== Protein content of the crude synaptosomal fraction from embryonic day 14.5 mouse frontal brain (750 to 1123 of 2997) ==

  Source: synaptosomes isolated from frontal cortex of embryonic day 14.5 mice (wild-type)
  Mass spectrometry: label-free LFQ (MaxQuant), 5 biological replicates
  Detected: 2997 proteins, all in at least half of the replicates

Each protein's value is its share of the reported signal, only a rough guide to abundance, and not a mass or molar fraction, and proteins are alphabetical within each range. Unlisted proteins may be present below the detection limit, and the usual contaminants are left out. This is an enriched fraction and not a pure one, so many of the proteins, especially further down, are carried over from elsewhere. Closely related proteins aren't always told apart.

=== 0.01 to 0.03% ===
  Aars1 | annotated in: cytoplasm and nucleus
  Abcd3 | annotated in: peroxisome
  Abracl
  Acaca | annotated in: cytoplasm and cytosol
  Aco1 | annotated in: cytoplasm and cytosol
  Acox1 | annotated in: peroxisome
  Acsl3 | annotated in: mitochondrion and peroxisome
  Acss1 | annotated in: mitochondrion
  Actl6a | annotated in: nucleus
  Actn4 | annotated in: nucleus and cytoplasm
  Actr1b | annotated in: cytoplasm and cytoskeleton
  Adam10 | annotated in: cell membrane and Golgi
  Add2 | annotated in: cytoplasm and cytoskeleton
  Afap1 | annotated in: cytoplasm and cytoskeleton
  Ago1 | annotated in: cytoplasm and p-body
  Aimp2 | annotated in: cytoplasm and cytosol
  Ak3 | annotated in: mitochondrion
  Akr1a1 | annotated in: cytoplasm and cytosol
  Alyref | annotated in: nucleus and cytoplasm
  Anxa2 | annotated in: secreted and extracellular space
  Ap1m1 | annotated in: Golgi and cytoplasmic vesicle
  Ap2a1 | annotated in: cell membrane and membrane
  Apex1 | annotated in: nucleus and nucleolus
  Apoo | annotated in: mitochondrion and endoplasmic reticulum
  Apool | annotated in: mitochondrion
  Aprt | annotated in: cytoplasm
  Arcn1 | annotated in: cytoplasm and Golgi
  Arf5 | annotated in: Golgi and cytoplasm
  Arhgef2 | annotated in: cytoplasm and cytoskeleton
  Arl3 | annotated in: Golgi and cytoplasm
  Arpc2 | annotated in: cytoplasm and cytoskeleton
  Arpc3 | annotated in: cytoplasm and cytoskeleton
  Arpc5l | annotated in: cytoplasm and cytoskeleton
  Arpp19 | annotated in: cytoplasm
  Arvcf | annotated in: cell junction and adherens junction
  Atic | annotated in: cytoplasm and cytosol
  Atp2b1 | annotated in: cell membrane and basolateral cell membrane
  Atp6v0a1 | annotated in: cytoplasmic vesicle and clathrin-coated vesicle membrane
  Atp6v0c | annotated in: cytoplasmic vesicle and clathrin-coated vesicle membrane
  Atp6v1e1 | annotated in: apical cell membrane and cytoplasmic vesicle
  Atp6v1g1 | annotated in: apical cell membrane
  Atxn2l | annotated in: membrane and cytoplasm
  Bag6 | annotated in: cytoplasm and cytosol
  Bcl2l13 | annotated in: mitochondrion
  Bpnt2 | annotated in: Golgi
  Bub3 | annotated in: nucleus and chromosome
  Cadm1 | annotated in: cell membrane and synaptic cell membrane
  Cadm3 | annotated in: cell membrane and cell junction
  Cadm4 | annotated in: membrane
  Carhsp1 | annotated in: cytoplasm and p-body
  Cask | annotated in: nucleus and cytoplasm
  Casp3 | annotated in: cytoplasm
  Ccar2 | annotated in: nucleus and cytoplasm
  Cd200 | annotated in: cell membrane
  Cdc42bpb | annotated in: cytoplasm and cell membrane
  Cdh13 | annotated in: cell membrane and cytoplasm
  Cdk1 | annotated in: nucleus and cytoplasm
  Cend1 | annotated in: membrane
  Cep170 | annotated in: cytoplasm and cytoskeleton
  Chmp6 | annotated in: endomembrane system and endosome membrane
  Chordc1
  Cirbp | annotated in: nucleus and nucleoplasm
  Cisd2 | annotated in: endoplasmic reticulum and mitochondrion
  Clic4 | annotated in: cytoplasm and cytoskeleton
  Clint1 | annotated in: cytoplasm and perinuclear region
  Clns1a | annotated in: cytoplasm and cytosol
  Cmpk1 | annotated in: nucleus and cytoplasm
  Cnot1 | annotated in: cytoplasm and p-body
  Cnot2 | annotated in: cytoplasm and nucleus
  Cnot3 | annotated in: nucleus and cytoplasm
  Copb1 | annotated in: cytoplasm and Golgi
  Copb2 | annotated in: cytoplasm and cytosol
  Cops3 | annotated in: cytoplasm and nucleus
  Coro1a | annotated in: cytoplasm and cytoskeleton
  Cox5a | annotated in: mitochondrion
  Crabp2 | annotated in: cytoplasm and endoplasmic reticulum
  Crebbp | annotated in: cytoplasm and nucleus
  Crk | annotated in: cytoplasm and cell membrane
  Crkl
  Crocc | annotated in: cytoplasm and cytoskeleton
  Csrp1 | annotated in: nucleus
  Csrp2 | annotated in: nucleus
  Cstb | annotated in: cytoplasm
  Ctbp1 | annotated in: cytoplasm and nucleus
  Cttn | annotated in: cytoplasm and cytoskeleton
  Cyb5a | annotated in: endoplasmic reticulum and microsome membrane
  Cyp51a1 | annotated in: endoplasmic reticulum and microsome membrane
  Cyrib | annotated in: membrane and mitochondrion
  Dbnl | annotated in: cytoplasm and cytoskeleton
  Dcaf7 | annotated in: cytoplasm and nucleus
  Dctn4 | annotated in: cytoplasm and cytoskeleton
  Ddb1 | annotated in: cytoplasm and nucleus
  Ddx3y | annotated in: cytoplasm and nucleus
  Decr1 | annotated in: mitochondrion
  Dhfr | annotated in: mitochondrion and cytoplasm
  Dhx36 | annotated in: nucleus and cytoplasm
  Dnajb11 | annotated in: endoplasmic reticulum
  Dnajc11 | annotated in: mitochondrion
  Dnajc9 | annotated in: nucleus and cytoplasm
  Dnpep | annotated in: cytoplasm
  Dpp3 | annotated in: cytoplasm and cytosol
  Drg1 | annotated in: nucleus and cytoplasm
  Dync1li1 | annotated in: cytoplasm and chromosome
  Dync1li2 | annotated in: cytoplasm and cytoskeleton
  Eci2 | annotated in: mitochondrion and peroxisome
  Efnb2 | annotated in: cell membrane and cell junction
  Ehd1 | annotated in: recycling endosome membrane and early endosome membrane
  Eif3j1/Eif3j2 | annotated in: cytoplasm
  Eif3k | annotated in: nucleus and cytoplasm
  Eif3m | annotated in: cytoplasm
  Eif5 | annotated in: cytoplasm
  Eif5b | annotated in: cytoplasm
  Eif6 | annotated in: cytoplasm and nucleus
  Elob | annotated in: nucleus
  Elp2 | annotated in: cytoplasm and nucleus
  Elp3 | annotated in: cytoplasm and nucleus
  Emd | annotated in: nucleus
  Enah | annotated in: cytoplasm and cytoskeleton
  Epha4 | annotated in: cell membrane and cell projection
  Ergic1 | annotated in: endoplasmic reticulum and Golgi
  Exog | annotated in: mitochondrion
  Fads1 | annotated in: endoplasmic reticulum and mitochondrion
  Faf2 | annotated in: cytoplasm and lipid droplet
  FAM120A | annotated in: cytoplasm and cell membrane
  Fam98a
  Farp1 | annotated in: cell membrane and synapse
  Fdps | annotated in: cytoplasm
  Fen1 | annotated in: nucleus and nucleolus
  Fhl1 | annotated in: cytoplasm and nucleus
  Fnbp1l | annotated in: cytoplasm and cytoskeleton
  Gars1 | annotated in: cytoplasm and mitochondrion
  Gart
  Get3 | annotated in: cytoplasm and endoplasmic reticulum
  Git1 | annotated in: cytoplasm and presynapse
  Gldc | annotated in: mitochondrion
  Gls | annotated in: mitochondrion and cytoplasm
  Gmps | annotated in: cytoplasm and cytosol
  Gna13 | annotated in: membrane and melanosome
  Gnai1 | annotated in: nucleus and cytoplasm
  Gnl3 | annotated in: nucleus and nucleolus
  Golga2 | annotated in: Golgi and endoplasmic reticulum
  Got1 | annotated in: cytoplasm
  Gtf2i | annotated in: cytoplasm and nucleus
  H2az2/H2az1 | annotated in: nucleus and chromosome
  Hadh | annotated in: mitochondrion and nucleus
  Hars1 | annotated in: cytoplasm
  Hcfc1 | annotated in: nucleus and cytoplasm
  Hdlbp | annotated in: cytoplasm and nucleus
  Hgs | annotated in: cytoplasm and early endosome membrane
  Hist1h2af/H2aj/H2ac15/… | annotated in: nucleus and chromosome
  Hk1 | annotated in: mitochondrion and cytoplasm
  Hnrnpdl | annotated in: nucleus and cytoplasm
  Hnrnpll
  Iars1 | annotated in: cytoplasm and cytosol
  Igf2r | annotated in: Golgi and endosome membrane
  Iglon5 | annotated in: secreted
  Igsf3 | annotated in: membrane
  Ilf2 | annotated in: nucleus and nucleolus
  Impa1 | annotated in: cytoplasm
  Impdh2 | annotated in: cytoplasm and nucleus
  Ipo7 | annotated in: cytoplasm and nucleus
  Iqcb1 | annotated in: cytoplasm and cytoskeleton
  Itga6 | annotated in: cell membrane
  Itgb1 | annotated in: cell membrane and cell projection
  Itpa | annotated in: cytoplasm
  Ivd | annotated in: mitochondrion
  Jpt2 | annotated in: cytoplasm and nucleus
  Khdrbs1 | annotated in: nucleus and cytoplasm
  Kif21a | annotated in: cytoplasm and cytoskeleton
  Kif5b | annotated in: cytoplasm and cytoskeleton
  Klc1 | annotated in: cell projection and growth cone
  Kpna3 | annotated in: cytoplasm and nucleus
  Kpna4 | annotated in: cytoplasm and nucleus
  L1cam | annotated in: cell membrane and cell projection
  Lamtor1 | annotated in: lysosome and late endosome membrane
  Letm1 | annotated in: mitochondrion
  Lin7c | annotated in: cell membrane and basolateral cell membrane
  Lman2 | annotated in: Golgi
  Lmnb1 | annotated in: nucleus
  Lrpap1 | annotated in: rough endoplasmic reticulum lumen and endoplasmic reticulum
  Lrrc47
  Lrrc4b | annotated in: membrane and presynaptic cell membrane
  Lsm14a | annotated in: cytoplasm and p-body
  Luc7l2 | annotated in: nucleus and nucleoplasm
  Luc7l3 | annotated in: nucleus
  Macf1 | annotated in: cytoplasm and cytoskeleton
  Magoh/Magohb | annotated in: nucleus and cytoplasm
  Maoa | annotated in: mitochondrion
  Map2k4 | annotated in: cytoplasm and nucleus
  Map4 | annotated in: cytoplasm and cytoskeleton
  Mapk1 | annotated in: cytoplasm and cytoskeleton
  Mars1 | annotated in: cytoplasm and cytosol
  Mat2a
  Mccc2 | annotated in: mitochondrion
  Mcm3 | annotated in: nucleus and chromosome
  Mcm6 | annotated in: nucleus and chromosome
  Mcm7 | annotated in: nucleus and chromosome
  Mcrip1 | annotated in: nucleus and cytoplasm
  Mesd | annotated in: endoplasmic reticulum
  Mff | annotated in: mitochondrion and peroxisome
  Mrpl4 | annotated in: mitochondrion
  Mrps23 | annotated in: mitochondrion
  Msn | annotated in: cell membrane and cytoplasm
  Mtap | annotated in: cytoplasm and nucleus
  Mtcl3 | annotated in: membrane
  Mybbp1a | annotated in: nucleus and nucleolus
  Myo5a
  Naa15 | annotated in: cytoplasm and nucleus
  Napa | annotated in: cell membrane
  Nars1 | annotated in: cytoplasm
  Naxd | annotated in: mitochondrion
  Naxe | annotated in: mitochondrion and secreted
  Ncam1
  Ncapd2 | annotated in: nucleus and cytoplasm
  Ncstn | annotated in: membrane and cytoplasmic vesicle membrane
  Ndufa12 | annotated in: mitochondrion
  Ndufb3 | annotated in: mitochondrion
  Ndufb7 | annotated in: mitochondrion
  Ndufb9 | annotated in: mitochondrion
  Ndufs6 | annotated in: mitochondrion
  Ndufs8 | annotated in: mitochondrion
  Ndufv2 | annotated in: mitochondrion
  Nedd4l | annotated in: cytoplasm and Golgi
  Negr1 | annotated in: cell membrane
  Nln | annotated in: mitochondrion and cytoplasm
  Nmral1 | annotated in: cytoplasm and perinuclear region
  Nptn | annotated in: cell membrane and postsynaptic density
  Nsdhl | annotated in: endoplasmic reticulum and lipid droplet
  Nsg2 | annotated in: membrane and Golgi
  Nudt21 | annotated in: nucleus and cytoplasm
  Ogdhl
  Ogt | annotated in: cytoplasm and nucleus
  Ola1 | annotated in: cytoplasm and nucleus
  Opa1 | annotated in: mitochondrion
  Pak2 | annotated in: cytoplasm and nucleus
  Panx1 | annotated in: cell membrane and endoplasmic reticulum
  Parp1 | annotated in: chromosome and nucleus
  Pc | annotated in: mitochondrion
  Pcbp4 | annotated in: cytoplasm
  Pccb | annotated in: mitochondrion
  Pcmt1 | annotated in: cytoplasm and cytosol
  Pfas | annotated in: cytoplasm
  Pfdn2 | annotated in: nucleus and cytoplasm
  Pfkl | annotated in: cytoplasm
  Pgam5 | annotated in: mitochondrion
  Pgap1 | annotated in: endoplasmic reticulum
  Pgls | annotated in: cytoplasm
  Pin1 | annotated in: nucleus and cytoplasm
  Pitrm1 | annotated in: mitochondrion
  Pmpca | annotated in: mitochondrion
  Por | annotated in: endoplasmic reticulum
  Ppm1g | annotated in: nucleus and membrane
  Ppp1ca | annotated in: cytoplasm and nucleus
  Ppp2r2a
  Ppp2r5e | annotated in: cytoplasm
  Prep | annotated in: cytoplasm
  Prmt5 | annotated in: cytoplasm and nucleus
  Psma3 | annotated in: cytoplasm and nucleus
  Psmc3 | annotated in: cytoplasm and nucleus
  Psmc5 | annotated in: cytoplasm and nucleus
  Psmd12
  Psmd13
  Psmd7
  Ptcd3 | annotated in: mitochondrion
  Ptprs | annotated in: cell membrane and cell projection
  Ptprz1 | annotated in: cell membrane and secreted
  Pum2 | annotated in: cytoplasm and cytoplasmic granule
  Pycr3 | annotated in: cytoplasm
  Pym1 | annotated in: cytoplasm and nucleus
  Qars1 | annotated in: cytoplasm and cytosol
  Rab3a | annotated in: cytoplasm and cytosol
  Rab5a | annotated in: cell membrane and early endosome membrane
  Rab8a | annotated in: cell membrane and Golgi
  Rad23b | annotated in: nucleus and cytoplasm
  Rap1b | annotated in: cell membrane and cytoplasm
  Rars1 | annotated in: cytoplasm and cytosol
  Rbbp4 | annotated in: nucleus and chromosome
  Rbm12 | annotated in: nucleus
  Rbm39 | annotated in: nucleus
  Rbm8a | annotated in: nucleus and cytoplasm
  Rcn1 | annotated in: endoplasmic reticulum
  Rhot1 | annotated in: mitochondrion
  Rnmt | annotated in: nucleus
  Romo1 | annotated in: mitochondrion
  Rpl22l1
  Rrbp1 | annotated in: endoplasmic reticulum
  Rtn1 | annotated in: endoplasmic reticulum and Golgi
  Ruvbl2 | annotated in: nucleus and nucleoplasm
  Samm50 | annotated in: mitochondrion and cytoplasm
  Sarm1 | annotated in: cytoplasm and cell projection
  Sars2 | annotated in: mitochondrion
  Scfd1 | annotated in: cytoplasm and endoplasmic reticulum
  Scrn1 | annotated in: cytoplasm
  Sdc3 | annotated in: cell membrane
  Sdhc | annotated in: mitochondrion
  Sec22b | annotated in: endoplasmic reticulum and Golgi
  Sec24c
  Septin6 | annotated in: cytoplasm and cytoskeleton
  Sfrp1 | annotated in: secreted
  Sfxn3 | annotated in: mitochondrion
  Sgta | annotated in: cytoplasm and nucleus
  Sh3bgrl | annotated in: cytoplasm and cytosol
  Slc16a1 | annotated in: cell membrane and basolateral cell membrane
  Slc1a4 | annotated in: membrane and melanosome
  Slc25a1 | annotated in: mitochondrion
  Slc25a20 | annotated in: mitochondrion
  Slc25a22 | annotated in: mitochondrion
  Smc2 | annotated in: nucleus and cytoplasm
  Smpd3 | annotated in: Golgi and cell membrane
  Snap25 | annotated in: cytoplasm and perinuclear region
  Snrpe | annotated in: cytoplasm and cytosol
  Snx1 | annotated in: endosome membrane and Golgi
  Snx27 | annotated in: early endosome membrane and cytoplasm
  Sort1 | annotated in: Golgi and endosome membrane
  Spats2 | annotated in: cytoplasm
  Specc1l | annotated in: cytoplasm and cytoskeleton
  Srprb | annotated in: endoplasmic reticulum
  Srrm2 | annotated in: nucleus
  Srsf5 | annotated in: nucleus
  Srsf6 | annotated in: nucleus
  Ssbp1 | annotated in: mitochondrion
  Ssr1 | annotated in: endoplasmic reticulum
  Ssr4 | annotated in: endoplasmic reticulum
  Stam | annotated in: cytoplasm and early endosome membrane
  Strn4 | annotated in: cytoplasm and membrane
  Stx7 | annotated in: early endosome membrane
  Suclg2 | annotated in: mitochondrion
  Sugt1 | annotated in: cytoplasm and nucleus
  Syn1 | annotated in: synapse and Golgi
  Syp | annotated in: cytoplasmic vesicle and secretory vesicle
  Syt1 | annotated in: cytoplasmic vesicle and secretory vesicle membrane
  Tfam | annotated in: mitochondrion and nucleus
  Tfg
  Tfrc | annotated in: cell membrane and melanosome
  Timm17b | annotated in: mitochondrion
  Timm44 | annotated in: mitochondrion
  Tm9sf2 | annotated in: endosome membrane and Golgi
  Tmed4 | annotated in: endoplasmic reticulum
  Tmeff1 | annotated in: cell membrane
  Tmem11 | annotated in: mitochondrion
  Top1 | annotated in: nucleus and nucleolus
  Tpm3
  Trap1 | annotated in: mitochondrion
  Trim2 | annotated in: cytoplasm
  Trp53i11 | annotated in: membrane
  Tsfm | annotated in: mitochondrion
  Tsg101 | annotated in: cytoplasm and early endosome membrane
  Tsn | annotated in: cytoplasm and nucleus
  Ttc5 | annotated in: nucleus and cytoplasm
  Ttn | annotated in: cytoplasm and nucleus
  Tubg1/Tubg2 | annotated in: cytoplasm and cytoskeleton
  Txlna
  Txndc12 | annotated in: endoplasmic reticulum
  Uba2 | annotated in: cytoplasm and nucleus
  Ube2i | annotated in: nucleus and cytoplasm
  Ube2k | annotated in: cytoplasm
  Ube2n | annotated in: nucleus and cytoplasm
  Ubfd1
  Ubr4 | annotated in: cytoplasm and cytoskeleton
  Ubxn1 | annotated in: cytoplasm
  Uggt1 | annotated in: endoplasmic reticulum
  Usp14 | annotated in: cytoplasm and cell membrane
  Vangl2 | annotated in: cell membrane
  Vasp | annotated in: cytoplasm and cytoskeleton
  Vbp1 | annotated in: cytoplasm and nucleus
  Vps18 | annotated in: late endosome membrane and lysosome
  Vps28 | annotated in: cell membrane and late endosome membrane
  Vps29 | annotated in: cytoplasm and membrane
  Wars1 | annotated in: cytoplasm
  Wasf1 | annotated in: cytoplasm and cytoskeleton
  Ybx3 | annotated in: cytoplasm and nucleus
  Ykt6 | annotated in: cytoplasm and cytosol
  Ythdf3 | annotated in: cytoplasm and cytosol
  Znf207 | annotated in: nucleus and chromosome